# pilA – Type IV major pilin protein PilA in Pseudomonas aeruginosa [P04739]

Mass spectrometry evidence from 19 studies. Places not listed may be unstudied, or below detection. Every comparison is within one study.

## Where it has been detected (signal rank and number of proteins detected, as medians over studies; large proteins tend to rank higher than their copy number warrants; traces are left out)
  intracellular in epithelial cells (Pseudomonas aeruginosa with Homo sapiens) [#17 of 4200 (1 study)]
  cultured cells [#43 of 2400 (12 studies, middle half 30 to 66)]
  cultured cells (Pseudomonas aeruginosa with Pseudomonas phage phiKZ) [#78 of 3000 (2 studies, 70 to 87)]
  cultured cells (Pseudomonas aeruginosa with Pseudomonas phage WCHPA-P1) [#110 of 3400 (1 study)]
  pellicle biofilm [#140 of 1800 (1 study)]

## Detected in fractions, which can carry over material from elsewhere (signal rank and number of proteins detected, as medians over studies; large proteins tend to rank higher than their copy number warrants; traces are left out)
  cultured cells, membranes [#22 of 2000 (2 studies, 3 to 41)]
  cultured cells, extracellular vesicles [#38 of 1500 (2 studies, 21 to 55)]
  cultured cells, soluble fraction [#74 of 2200 (1 study)]
  cultured cells, polyphosphate granule-enriched pellet [#50 of 720 (1 study)]

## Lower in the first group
  hydrogen peroxide (2 h) vs untreated 2 h control [Pseudomonas aeruginosa clinical isolate LESB58 grown in cation-adjusted Mueller-Hinton broth]: 11× (n=4)

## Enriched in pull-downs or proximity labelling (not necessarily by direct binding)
  heme probe IW02 vs DMSO [probe-labelled, biotin-enriched proteins from Pseudomonas aeruginosa PAO1 cells]: 5.5× (n=4)